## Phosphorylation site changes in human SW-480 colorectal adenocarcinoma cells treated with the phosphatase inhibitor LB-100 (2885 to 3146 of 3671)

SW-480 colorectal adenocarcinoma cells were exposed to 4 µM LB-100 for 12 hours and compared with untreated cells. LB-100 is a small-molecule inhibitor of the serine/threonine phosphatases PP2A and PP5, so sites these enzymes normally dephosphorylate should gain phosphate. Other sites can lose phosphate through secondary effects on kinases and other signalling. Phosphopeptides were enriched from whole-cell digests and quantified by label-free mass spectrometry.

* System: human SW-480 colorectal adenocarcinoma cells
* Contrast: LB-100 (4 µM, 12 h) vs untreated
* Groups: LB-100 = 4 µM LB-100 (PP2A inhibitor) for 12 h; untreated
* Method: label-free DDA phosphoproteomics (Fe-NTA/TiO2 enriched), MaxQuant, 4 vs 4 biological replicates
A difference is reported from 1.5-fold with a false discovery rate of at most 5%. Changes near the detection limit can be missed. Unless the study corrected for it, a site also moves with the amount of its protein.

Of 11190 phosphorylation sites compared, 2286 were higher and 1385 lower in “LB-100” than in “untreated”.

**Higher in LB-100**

| gene | residue | protein id | protein name | fold | same direction in |
| --- | --- | --- | --- | --- | --- |
| SYNRG | T1100 | Q9UMZ2 | Synergin gamma | 2-fold | 4/4 |
| MAPK1 | Y187 | P28482 | Mitogen-activated protein kinase 1 | 2-fold | 4/4 |
| JUNB | T255 | P17275 | Transcription factor JunB | 2-fold | 4/4 |
| FXR2 | S566 | P51116 | RNA-binding protein FXR2 | 2-fold | 4/4 |
| EIF5B | S113 | O60841 | Eukaryotic translation initiation factor 5B | 2-fold | 4/4 |
| PBRM1 | T301 | Q86U86 | Protein polybromo-1 | 2-fold | 4/4 |
| SLAIN2 | S48 | Q9P270 | SLAIN motif-containing protein 2 | 2-fold | 4/4 |
| NEK9 | S29 | Q8TD19 | Serine/threonine-protein kinase Nek9 | 2-fold | 4/4 |
| KPNA2 | S490 | P52292 | Importin subunit alpha-1 | 2-fold | 4/4 |
| NUP153 | T699 | P49790 | Nuclear pore complex protein Nup153 | 2-fold | 4/4 |
| ANKLE2 | S528 | Q86XL3 | Ankyrin repeat and LEM domain-containing protein 2 | 2-fold | 4/4 |
| PRKRIP1 | S3 | Q9H875 | PRKR-interacting protein 1 | 2-fold | 4/4 |
| MACF1 | S1367 | Q9UPN3 | Microtubule-actin cross-linking factor 1, isoforms 1/2/3/4/5 | 2-fold | 4/4 |
| DTL | T196 | Q9NZJ0 | Denticleless protein homolog | 2-fold | 2/2 |
| NES | T315 | P48681 | Nestin | 2-fold | 4/4 |
| IQGAP1 | S330 | P46940 | Ras GTPase-activating-like protein IQGAP1 | 2-fold | 4/4 |
| TJP2 | S441 | Q9UDY2 | Tight junction protein 2 | 2-fold | 2/2 |
| ATR | S435 | Q13535 | Serine/threonine-protein kinase ATR | 2-fold | 4/4 |
| TAF12 | T43 | Q16514 | Transcription initiation factor TFIID subunit 12 | 2-fold | 4/4 |
| CHERP | S904 | Q8IWX8 | Calcium homeostasis endoplasmic reticulum protein | 2-fold | 4/4 |
| UTP14A | S52 | Q9BVJ6 | U3 small nucleolar RNA-associated protein 14 homolog A | 2-fold | 4/4 |
| TRIP12 | S997 | Q14669 | E3 ubiquitin-protein ligase TRIP12 | 2-fold | 4/4 |
| KAT7 | T85 | O95251 | Histone acetyltransferase KAT7 | 2-fold | 4/4 |
| KLC4 | S460 | Q9NSK0 | Kinesin light chain 4 | 2-fold | 4/4 |
| RBM7 | S136 | Q9Y580 | RNA-binding protein 7 | 2-fold | 4/4 |
| PHLDB1 | S971 | Q86UU1 | Pleckstrin homology-like domain family B member 1 | 2-fold | 3/3 |
| NOP2 | S812 | P46087 | 28S rRNA (cytosine(4447)-C(5))-methyltransferase | 2-fold | 4/4 |
| MKI67 | S2355 | P46013 | Proliferation marker protein Ki-67 | 2-fold | 4/4 |
| SORBS2 | T983 and/or S992 and/or Y993 | O94875 | Sorbin and SH3 domain-containing protein 2 | 2-fold | 3/3 |
| CTNNB1 | S552 | P35222 | Catenin beta-1 | 2-fold | 4/4 |
| EHBP1 | S408 | Q8NDI1 | EH domain-binding protein 1 | 2-fold | 4/4 |
| MKI67 | T2113 | P46013 | Proliferation marker protein Ki-67 | 2-fold | 2/2 |
| SLAIN2 | S391 | Q9P270 | SLAIN motif-containing protein 2 | 2-fold | 4/4 |
| PLEKHA5 | S568 | Q9HAU0 | Pleckstrin homology domain-containing family A member 5 | 2-fold | 4/4 |
| KIF1A | S1094 | Q12756 | Kinesin-like protein KIF1A | 2-fold | 4/4 |
| ASPSCR1 | S275 | Q9BZE9 | Tether containing UBX domain for GLUT4 | 2-fold | 2/2 |
| GPATCH4 | T4 | Q5T3I0 | G patch domain-containing protein 4 | 2-fold | 4/4 |
| PPP1R18 | S368 | Q6NYC8 | Phostensin | 2-fold | 4/4 |
| MELK | S498 | Q14680 | Maternal embryonic leucine zipper kinase | 2-fold | 2/2 |
| SNAPIN | T14 | O95295 | SNARE-associated protein Snapin | 2-fold | 4/4 |
| PPP1R13L | S113 | Q8WUF5 | RelA-associated inhibitor | 2-fold | 4/4 |
| TRIM25 | S100 | Q14258 | E3 ubiquitin/ISG15 ligase TRIM25 | 2-fold | 4/4 |
| KIF4A | T1181 | O95239 | Chromosome-associated kinesin KIF4A | 2-fold | 4/4 |
| AHNAK2 | T228 | Q8IVF2 | Protein AHNAK2 | 2-fold | 4/4 |
| TOM1L2 | S479 | Q6ZVM7 | TOM1-like protein 2 | 2-fold | 3/3 |
| BSDC1 | S387 | Q9NW68 | BSD domain-containing protein 1 | 2-fold | 4/4 |
| BCAR3 | T130 | O75815 | Breast cancer anti-estrogen resistance protein 3 | 1.9-fold | 4/4 |
| PRRC2B | S1185 | Q5JSZ5 | Protein PRRC2B | 1.9-fold | 4/4 |
| EFHD2 | S74 | Q96C19 | EF-hand domain-containing protein D2 | 1.9-fold | 4/4 |
| GOLGA4 | S2224 | Q13439 | Golgin subfamily A member 4 | 1.9-fold | 4/4 |
| HUWE1 | T2889 | Q7Z6Z7 | E3 ubiquitin-protein ligase HUWE1 | 1.9-fold | 4/4 |
| SNX2 | S185 | O60749 | Sorting nexin-2 | 1.9-fold | 4/4 |
| RBM4 | S86 | Q9BWF3 | RNA-binding protein 4 | 1.9-fold | 4/4 |
| HID1 | S593 | Q8IV36 | Protein HID1 | 1.9-fold | 3/3 |
| COIL | S271 | P38432 | Coilin | 1.9-fold | 4/4 |
| MATR3 | T150 | P43243 | Matrin-3 | 1.9-fold | 2/2 |
| CRYBG2 | S610 | Q8N1P7 | Beta/gamma crystallin domain-containing protein 2 | 1.9-fold | 4/4 |
| TARDBP | S92 | Q13148 | TAR DNA-binding protein 43 | 1.9-fold | 4/4 |
| PHF2 | S705 | O75151 | Lysine-specific demethylase PHF2 | 1.9-fold | 4/4 |
| HSPB1 | S82 | P04792 | Heat shock protein beta-1 | 1.9-fold | 4/4 |
| TAOK2 | S656 | Q9UL54 | Serine/threonine-protein kinase TAO2 | 1.9-fold | 4/4 |
| KLC1 | S524 | Q07866 | Kinesin light chain 1 | 1.9-fold | 4/4 |
| PAGR1 | T176 | Q9BTK6 | PAXIP1-associated glutamate-rich protein 1 | 1.9-fold | 4/4 |
| TMEM201 | S466 | Q5SNT2 | Transmembrane protein 201 | 1.9-fold | 3/3 |
| FLNB | S1505 | O75369 | Filamin-B | 1.9-fold | 4/4 |
| RAB6A | T3 | P20340 | Ras-related protein Rab-6A | 1.9-fold | 3/3 |
| AHNAK | S5769 | Q09666 | Neuroblast differentiation-associated protein AHNAK | 1.9-fold | 4/4 |
| MAPK1 | T185 | P28482 | Mitogen-activated protein kinase 1 | 1.9-fold | 4/4 |
| SETX | S1366 | Q7Z333 | Probable helicase senataxin | 1.9-fold | 4/4 |
| DLGAP4 | S665 | Q9Y2H0 | Disks large-associated protein 4 | 1.9-fold | 4/4 |
| AFAP1L2 | T541 | Q8N4X5 | Actin filament-associated protein 1-like 2 | 1.9-fold | 4/4 |
| MTMR6 | S589 | Q9Y217 | Phosphatidylinositol-3,5-bisphosphate 3-phosphatase MTMR6 | 1.9-fold | 3/3 |
| YTHDF1 | S350 | Q9BYJ9 | YTH domain-containing family protein 1 | 1.9-fold | 4/4 |
| ARHGAP11A | T323 | Q6P4F7 | Rho GTPase-activating protein 11A | 1.9-fold | 4/4 |
| MICAL3 | S1337 | Q7RTP6 | [F-actin]-monooxygenase MICAL3 | 1.9-fold | 4/4 |
| FAM169A | S278 | Q9Y6X4 | Soluble lamin-associated protein of 75 kDa | 1.9-fold | 4/4 |
| SKA2 | S101 | Q8WVK7 | Spindle and kinetochore-associated protein 2 | 1.9-fold | 4/4 |
| VIM | S9 | P08670 | Vimentin | 1.9-fold | 4/4 |
| RNF113A | S84 and/or S85 | O15541 | E3 ubiquitin-protein ligase RNF113A | 1.9-fold | 4/4 |
| BUB1B | S435 | O60566 | Mitotic checkpoint serine/threonine-protein kinase BUB1 beta | 1.9-fold | 4/4 |
| VIPAS39 | S121 | Q9H9C1 | Spermatogenesis-defective protein 39 homolog | 1.9-fold | 4/4 |
| DBN1 | S274 | Q16643 | Drebrin | 1.9-fold | 4/4 |
| ESYT1 | S820 | Q9BSJ8 | Extended synaptotagmin-1 | 1.9-fold | 4/4 |
| SRPK2 | S494 | P78362 | SRSF protein kinase 2 | 1.9-fold | 4/4 |
| SLC33A1 | S22 | O00400 | Acetyl-coenzyme A transporter 1 | 1.9-fold | 2/2 |
| HUWE1 | S2365 | Q7Z6Z7 | E3 ubiquitin-protein ligase HUWE1 | 1.9-fold | 4/4 |
| CEP170 | T760 | Q5SW79 | Centrosomal protein of 170 kDa | 1.9-fold | 4/4 |
| NOL8 | S723 | Q76FK4 | Nucleolar protein 8 | 1.9-fold | 4/4 |
| SRGAP2 | S206 | O75044 | SLIT-ROBO Rho GTPase-activating protein 2 | 1.9-fold | 4/4 |
| PHLDB2 | S468 | Q86SQ0 | Pleckstrin homology-like domain family B member 2 | 1.9-fold | 4/4 |
| SEC16A | T2054 | O15027 | Protein transport protein Sec16A | 1.9-fold | 4/4 |
| PLK1 | T210 | P53350 | Serine/threonine-protein kinase PLK1 | 1.9-fold | 4/4 |
| HNRNPM | S365 | P52272 | Heterogeneous nuclear ribonucleoprotein M | 1.9-fold | 4/4 |
| ATM | T1885 | Q13315 | Serine-protein kinase ATM | 1.9-fold | 4/4 |
| TMPO | S351 | P42166 | Lamina-associated polypeptide 2, isoform alpha | 1.9-fold | 4/4 |
| COG1 | S7 | Q8WTW3 | Conserved oligomeric Golgi complex subunit 1 | 1.9-fold | 3/3 |
| TMEM209 | S228 | Q96SK2 | Transmembrane protein 209 | 1.9-fold | 4/4 |
| RPL35A | T59 | P18077 | Large ribosomal subunit protein eL33 | 1.9-fold | 3/3 |
| COBL | S962 | O75128 | Protein cordon-bleu | 1.9-fold | 3/3 |
| PDLIM1 | S90 | O00151 | PDZ and LIM domain protein 1 | 1.9-fold | 4/4 |
| ARHGAP8 | T206 | P85298 | Rho GTPase-activating protein 8 | 1.9-fold | 3/3 |
| TRIM24 | S1042 | O15164 | Transcription intermediary factor 1-alpha | 1.9-fold | 4/4 |
| LARP1B | S90 | Q659C4 | La-related protein 1B | 1.9-fold | 4/4 |
| YTHDC2 | S1221 | Q9H6S0 | 3'-5' RNA helicase YTHDC2 | 1.9-fold | 4/4 |
| XRCC6 | T455 | P12956 | X-ray repair cross-complementing protein 6 | 1.9-fold | 4/4 |
| CTTN | S405 | Q14247 | Src substrate cortactin | 1.9-fold | 4/4 |
| CLIP1 | S195 | P30622 | CAP-Gly domain-containing linker protein 1 | 1.9-fold | 4/4 |
| SLX9 | T34 | Q9NSI2 | Ribosome biogenesis protein SLX9 homolog | 1.9-fold | 4/4 |
| PNPO | S241 | Q9NVS9 | Pyridoxine-5'-phosphate oxidase | 1.9-fold | 4/4 |
| DDX50 | S82 | Q9BQ39 | ATP-dependent RNA helicase DDX50 | 1.9-fold | 4/4 |
| HNRNPA1 | S95 | P09651 | Heterogeneous nuclear ribonucleoprotein A1 | 1.9-fold | 4/4 |
| PSMD2 | S363 | Q13200 | 26S proteasome non-ATPase regulatory subunit 2 | 1.9-fold | 3/3 |
| WDR62 | S49 | O43379 | WD repeat-containing protein 62 | 1.9-fold | 4/4 |
| SLC2A1 | T234 | P11166 | Solute carrier family 2, facilitated glucose transporter member 1 | 1.9-fold | 4/4 |
| RBM27 | T447 | Q9P2N5 | RNA-binding protein 27 | 1.9-fold | 4/4 |
| TOM1 | S462 | O60784 | Target of Myb1 membrane trafficking protein | 1.9-fold | 4/4 |
| WIPF2 | S235 | Q8TF74 | WAS/WASL-interacting protein family member 2 | 1.9-fold | 4/4 |
| IRF2BP2 | S240 | Q7Z5L9 | Interferon regulatory factor 2-binding protein 2 | 1.9-fold | 4/4 |
| ARHGAP12 | S165 | Q8IWW6 | Rho GTPase-activating protein 12 | 1.9-fold | 4/4 |
| CHD1 | S471 | O14646 | Chromodomain-helicase-DNA-binding protein 1 | 1.9-fold | 4/4 |
| ARHGEF16 | S208 | Q5VV41 | Rho guanine nucleotide exchange factor 16 | 1.9-fold | 4/4 |
| NUCKS1 | T179 | Q9H1E3 | Nuclear ubiquitous casein and cyclin-dependent kinase substrate 1 | 1.9-fold | 4/4 |
| NHERF1 | S280 | O14745 | Na(+)/H(+) exchange regulatory cofactor NHE-RF1 | 1.9-fold | 4/4 |
| ANO1 | T78 | Q5XXA6 | Anoctamin-1 | 1.9-fold | 3/3 |
| ANKLE2 | S896 | Q86XL3 | Ankyrin repeat and LEM domain-containing protein 2 | 1.9-fold | 2/2 |
| RRP1 | S383 | P56182 | Ribosomal RNA processing protein 1 homolog A | 1.9-fold | 4/4 |
| TMEM237 | S62 | Q96Q45 | Transmembrane protein 237 | 1.9-fold | 4/4 |
| KIF14 | S272 | Q15058 | Kinesin-like protein KIF14 | 1.9-fold | 3/3 |
| TOP1 | S2 | P11387 | DNA topoisomerase 1 | 1.9-fold | 4/4 |
| ZYX | S344 | Q15942 | Zyxin | 1.9-fold | 4/4 |
| SAFB2/SAFB | S287 | Q14151 | Scaffold attachment factor B2 | 1.9-fold | 4/4 |
| MOCS2 | S20 | O96007 | Molybdopterin synthase catalytic subunit | 1.9-fold | 4/4 |
| TUT4 | S156 | Q5TAX3 | Terminal uridylyltransferase 4 | 1.9-fold | 3/3 |
| MFF | S157 | Q9GZY8 | Mitochondrial fission factor | 1.9-fold | 4/4 |
| PUM1 | S709 | Q14671 | Pumilio homolog 1 | 1.9-fold | 4/4 |
| RIF1 | S2260 | Q5UIP0 | Telomere-associated protein RIF1 | 1.9-fold | 4/4 |
| EXPH5 | S1444 | Q8NEV8 | Exophilin-5 | 1.9-fold | 4/4 |
| LARP1 | T785 | Q6PKG0 | La-related protein 1 | 1.9-fold | 4/4 |
| SCRIB | T826 | Q14160 | Protein scribble homolog | 1.9-fold | 4/4 |
| SEC16A | S28 | O15027 | Protein transport protein Sec16A | 1.9-fold | 3/3 |
| ADD3 | S42 | Q9UEY8 | Gamma-adducin | 1.9-fold | 4/4 |
| NCOR1 | T2396 | O75376 | Nuclear receptor corepressor 1 | 1.9-fold | 4/4 |
| MAVS | S152 | Q7Z434 | Mitochondrial antiviral-signaling protein | 1.9-fold | 4/4 |
| NDE1 | S282 | Q9NXR1 | Nuclear distribution protein nudE homolog 1 | 1.9-fold | 4/4 |
| KDM2A | S558 | Q9Y2K7 | Lysine-specific demethylase 2A | 1.9-fold | 4/4 |
| PPID | S198 | Q08752 | Peptidyl-prolyl cis-trans isomerase D | 1.9-fold | 4/4 |
| LEMD3 | S280 | Q9Y2U8 | Inner nuclear membrane protein Man1 | 1.9-fold | 4/4 |
| STX10 | S132 | O60499 | Syntaxin-10 | 1.9-fold | 4/4 |
| FXR1 | T597 | P51114 | RNA-binding protein FXR1 | 1.9-fold | 4/4 |
| ATL3 | S535 | Q6DD88 | Atlastin-3 | 1.9-fold | 4/4 |
| TRIOBP | S1983 | Q9H2D6 | TRIO and F-actin-binding protein | 1.9-fold | 4/4 |
| MAP7 | S219 | Q14244 | Ensconsin | 1.9-fold | 4/4 |
| EIF4G1 | S1231 | Q04637 | Eukaryotic translation initiation factor 4 gamma 1 | 1.9-fold | 4/4 |
| LEMD2 | S82 | Q8NC56 | LEM domain-containing protein 2 | 1.9-fold | 4/4 |
| WFS1 | S32 | O76024 | Wolframin | 1.9-fold | 4/4 |
| THOC2 | T1443 | Q8NI27 | THO complex subunit 2 | 1.9-fold | 4/4 |
| PBRM1 | S1405 | Q86U86 | Protein polybromo-1 | 1.9-fold | 4/4 |
| GIT1 | S571 | Q9Y2X7 | ARF GTPase-activating protein GIT1 | 1.9-fold | 4/4 |
| PAK1 | S144 | Q13153 | Serine/threonine-protein kinase PAK 1 | 1.9-fold | 4/4 |
| RIF1 | S2243 | Q5UIP0 | Telomere-associated protein RIF1 | 1.9-fold | 4/4 |
| BAG3 | T285 | O95817 | BAG family molecular chaperone regulator 3 | 1.9-fold | 4/4 |
| PEX19 | S147 | P40855 | Peroxisomal biogenesis factor 19 | 1.9-fold | 4/4 |
| SMG5 | S457 | Q9UPR3 | Nonsense-mediated mRNA decay factor SMG5 | 1.9-fold | 4/4 |
| SARG | S35 | Q9BW04 | Specifically androgen-regulated gene protein | 1.9-fold | 3/3 |
| HSPA12A | S23 | O43301 | Heat shock 70 kDa protein 12A | 1.9-fold | 3/3 |
| EPHA2 | Y575 | P29317 | Ephrin type-A receptor 2 | 1.9-fold | 4/4 |
| AHNAK2 | S4477 | Q8IVF2 | Protein AHNAK2 | 1.9-fold | 4/4 |
| PPL | S1657 | O60437 | Periplakin | 1.9-fold | 4/4 |
| FOSL2 | S200 | P15408 | Fos-related antigen 2 | 1.9-fold | 4/4 |
| CHD4 | T703 | Q14839 | Chromodomain-helicase-DNA-binding protein 4 | 1.9-fold | 4/4 |
| SHROOM1 | S224 | Q2M3G4 | Protein Shroom1 | 1.9-fold | 4/4 |
| ATXN2 | S889 | Q99700 | Ataxin-2 | 1.9-fold | 4/4 |
| USO1 | S952 | O60763 | General vesicular transport factor p115 | 1.9-fold | 4/4 |
| RPS2 | S264 | P15880 | Small ribosomal subunit protein uS5 | 1.9-fold | 4/4 |
| STK17A | S28 | Q9UEE5 | Serine/threonine-protein kinase 17A | 1.9-fold | 2/2 |
| DYNC1LI1 | S487 | Q9Y6G9 | Cytoplasmic dynein 1 light intermediate chain 1 | 1.9-fold | 3/3 |
| PROSER2 | S212 | Q86WR7 | Proline and serine-rich protein 2 | 1.9-fold | 4/4 |
| SIPA1L1 | S288 | O43166 | Signal-induced proliferation-associated 1-like protein 1 | 1.9-fold | 4/4 |
| CDK16 | S12 | Q00536 | Cyclin-dependent kinase 16 | 1.9-fold | 4/4 |
| METTL3 | S43 | Q86U44 | N(6)-adenosine-methyltransferase catalytic subunit METTL3 | 1.9-fold | 3/3 |
| HUWE1 | S2266 | Q7Z6Z7 | E3 ubiquitin-protein ligase HUWE1 | 1.9-fold | 3/3 |
| MPZL1 | S221 | O95297 | Myelin protein zero-like protein 1 | 1.9-fold | 2/2 |
| AHNAK | S570 | Q09666 | Neuroblast differentiation-associated protein AHNAK | 1.9-fold | 4/4 |
| KIAA1217 | S169 | Q5T5P2 | Sickle tail protein homolog | 1.9-fold | 4/4 |
| ZC3H11A | T579 | O75152 | Zinc finger CCCH domain-containing protein 11A | 1.9-fold | 4/4 |
| TRIP12 | S1078 | Q14669 | E3 ubiquitin-protein ligase TRIP12 | 1.9-fold | 4/4 |
| PPP6R1 | S759 | Q9UPN7 | Serine/threonine-protein phosphatase 6 regulatory subunit 1 | 1.9-fold | 4/4 |
| GTF2F1 | S442 | P35269 | General transcription factor IIF subunit 1 | 1.9-fold | 3/3 |
| KRT18 | S23 | P05783 | Keratin, type I cytoskeletal 18 | 1.9-fold | 3/3 |
| AHNAK | S5400 | Q09666 | Neuroblast differentiation-associated protein AHNAK | 1.9-fold | 3/3 |
| EMD | S110 | P50402 | Emerin | 1.9-fold | 4/4 |
| BIRC6 | S490 | Q9NR09 | Dual E2 ubiquitin-conjugating enzyme/E3 ubiquitin-protein ligase BIRC6 | 1.9-fold | 4/4 |
| PHF6 | S154 | Q8IWS0 | PHD finger protein 6 | 1.9-fold | 4/4 |
| ERCC6L | T763 | Q2NKX8 | DNA excision repair protein ERCC-6-like | 1.9-fold | 2/2 |
| MKRN2 | S139 | Q9H000 | E3 ubiquitin-protein ligase makorin-2 | 1.8-fold | 4/4 |
| PLCG1 | S1248 | P19174 | 1-phosphatidylinositol 4,5-bisphosphate phosphodiesterase gamma-1 | 1.8-fold | 4/4 |
| USP5 | S783 | P45974 | Ubiquitin carboxyl-terminal hydrolase 5 | 1.8-fold | 4/4 |
| USP8 | S392 | P40818 | Ubiquitin carboxyl-terminal hydrolase 8 | 1.8-fold | 4/4 |
| PLEKHA4 | T211 | Q9H4M7 | Pleckstrin homology domain-containing family A member 4 | 1.8-fold | 3/3 |
| RB1 | T252 | P06400 | Retinoblastoma-associated protein | 1.8-fold | 4/4 |
| MICALL2 | S294 | Q8IY33 | MICAL-like protein 2 | 1.8-fold | 4/4 |
| YTHDC2 | S1202 | Q9H6S0 | 3'-5' RNA helicase YTHDC2 | 1.8-fold | 4/4 |
| SMTN | S304 | P53814 | Smoothelin | 1.8-fold | 4/4 |
| TGFB1I1 | S192 | O43294 | Transforming growth factor beta-1-induced transcript 1 protein | 1.8-fold | 3/3 |
| COBL | S741 | O75128 | Protein cordon-bleu | 1.8-fold | 4/4 |
| CHMP7 | S417 | Q8WUX9 | Charged multivesicular body protein 7 | 1.8-fold | 4/4 |
| CIAPIN1 | S183 | Q6FI81 | Anamorsin | 1.8-fold | 4/4 |
| NAB1 | S395 | Q13506 | NGFI-A-binding protein 1 | 1.8-fold | 4/4 |
| BRAF | S151 | P15056 | Serine/threonine-protein kinase B-raf | 1.8-fold | 4/4 |
| TTF1 | S472 | Q15361 | Transcription termination factor 1 | 1.8-fold | 4/4 |
| WTAP | S14 | Q15007 | Pre-mRNA-splicing regulator WTAP | 1.8-fold | 3/3 |
| SAV1 | S27 | Q9H4B6 | Protein salvador homolog 1 | 1.8-fold | 4/4 |
| SURF6 | S206 | O75683 | Surfeit locus protein 6 | 1.8-fold | 4/4 |
| JUNB | S259 | P17275 | Transcription factor JunB | 1.8-fold | 4/4 |
| ITGB4 | S1501 | P16144 | Integrin beta-4 | 1.8-fold | 3/3 |
| WNK2 | S1777 | Q9Y3S1 | Serine/threonine-protein kinase WNK2 | 1.8-fold | 2/2 |
| VEZF1 | S197 | Q14119 | Vascular endothelial zinc finger 1 | 1.8-fold | 4/4 |
| GIGYF1 | S137 | O75420 | GRB10-interacting GYF protein 1 | 1.8-fold | 4/4 |
| RTKN | S242 | Q9BST9 | Rhotekin | 1.8-fold | 2/2 |
| SMG1 | S3570 and/or T3573 | Q96Q15 | Serine/threonine-protein kinase SMG1 | 1.8-fold | 4/4 |
| TNKS1BP1 | S228 | Q9C0C2 | 182 kDa tankyrase-1-binding protein | 1.8-fold | 4/4 |
| ZC3HC1 | T28 | Q86WB0 | Zinc finger C3HC-type protein 1 | 1.8-fold | 4/4 |
| RANBP2 | S2805 | P49792 | E3 SUMO-protein ligase RanBP2 | 1.8-fold | 4/4 |
| KRT19 | S13 | P08727 | Keratin, type I cytoskeletal 19 | 1.8-fold | 4/4 |
| TACC2 | S2512 | O95359 | Transforming acidic coiled-coil-containing protein 2 | 1.8-fold | 3/3 |
| TTF2 | S883 | Q9UNY4 | Transcription termination factor 2 | 1.8-fold | 3/3 |
| ARFIP2 | T76 | P53365 | Arfaptin-2 | 1.8-fold | 4/4 |
| U2SURP | S202 | O15042 | U2 snRNP-associated SURP motif-containing protein | 1.8-fold | 4/4 |
| NUP214 | S646 | P35658 | Nuclear pore complex protein Nup214 | 1.8-fold | 4/4 |
| SURF2 | S234 | Q15527 | Surfeit locus protein 2 | 1.8-fold | 4/4 |
| CDCA5 | S75 | Q96FF9 | Sororin | 1.8-fold | 4/4 |
| MTMR3 | T731 | Q13615 | Phosphatidylinositol-3,5-bisphosphate 3-phosphatase MTMR3 | 1.8-fold | 4/4 |
| ZMYND8 | S425 | Q9ULU4 | MYND-type zinc finger-containing chromatin reader ZMYND8 | 1.8-fold | 4/4 |
| ATXN2L | S559 | Q8WWM7 | Ataxin-2-like protein | 1.8-fold | 4/4 |
| KLF9 | S122 | Q13886 | Krueppel-like factor 9 | 1.8-fold | 4/4 |
| NOLC1 | S643 | Q14978 | Nucleolar and coiled-body phosphoprotein 1 | 1.8-fold | 4/4 |
| UBE4B | T61 | O95155 | Ubiquitin conjugation factor E4 B | 1.8-fold | 4/4 |
| ITGB4 | S1457 | P16144 | Integrin beta-4 | 1.8-fold | 4/4 |
| ZNF687 | S1106 | Q8N1G0 | Zinc finger protein 687 | 1.8-fold | 3/3 |
| CDC20 | S41 | Q12834 | Cell division cycle protein 20 homolog | 1.8-fold | 4/4 |
| RFLNB | S6 | Q8N5W9 | Refilin-B | 1.8-fold | 4/4 |
| RAB11FIP1 | S280 | Q6WKZ4 | Rab11 family-interacting protein 1 | 1.8-fold | 4/4 |
| MIEF1 | S79 | Q9NQG6 | Mitochondrial dynamics protein MIEF1 | 1.8-fold | 4/4 |
| KLC4 | S565 | Q9NSK0 | Kinesin light chain 4 | 1.8-fold | 4/4 |
| MAPKAP1 | S510 | Q9BPZ7 | Target of rapamycin complex 2 subunit MAPKAP1 | 1.8-fold | 3/3 |
| SKIC2 | S245 | Q15477 | Superkiller complex protein 2 | 1.8-fold | 4/4 |
| ZC3HAV1 | S378 | Q7Z2W4 | Zinc finger CCCH-type antiviral protein 1 | 1.8-fold | 4/4 |
| PRPF40A | S883 | O75400 | Pre-mRNA-processing factor 40 homolog A | 1.8-fold | 3/3 |
| ARHGEF16 | S6 | Q5VV41 | Rho guanine nucleotide exchange factor 16 | 1.8-fold | 4/4 |
| PLEKHG3 | S741 | A1L390 | Pleckstrin homology domain-containing family G member 3 | 1.8-fold | 3/3 |
| HNRNPA2B1 | T159 | P22626 | Heterogeneous nuclear ribonucleoproteins A2/B1 | 1.8-fold | 4/4 |
| USP10 | S370 | Q14694 | Ubiquitin carboxyl-terminal hydrolase 10 | 1.8-fold | 4/4 |
| TRIM29 | S489 | Q14134 | Tripartite motif-containing protein 29 | 1.8-fold | 3/3 |
| LAMC3 | S1521 and/or S1524 | Q9Y6N6 | Laminin subunit gamma-3 | 1.8-fold | 4/4 |
| FTO | T4 | Q9C0B1 | Alpha-ketoglutarate-dependent dioxygenase FTO | 1.8-fold | 4/4 |
| TOP2A | S1504 | P11388 | DNA topoisomerase 2-alpha | 1.8-fold | 4/4 |
| RNF126 | S5 | Q9BV68 | E3 ubiquitin-protein ligase RNF126 | 1.8-fold | 3/3 |
| KIF18A | T681 and/or S684 | Q8NI77 | Kinesin-like protein KIF18A | 1.8-fold | 4/4 |
| NDRG1 | S2 | Q92597 | Protein NDRG1 | 1.8-fold | 4/4 |
| IBTK | S1083 | Q9P2D0 | Inhibitor of Bruton tyrosine kinase | 1.8-fold | 4/4 |
| ALYREF | S239 | Q86V81 | THO complex subunit 4 | 1.8-fold | 3/3 |
| CEP55 | S425 | Q53EZ4 | Centrosomal protein of 55 kDa | 1.8-fold | 4/4 |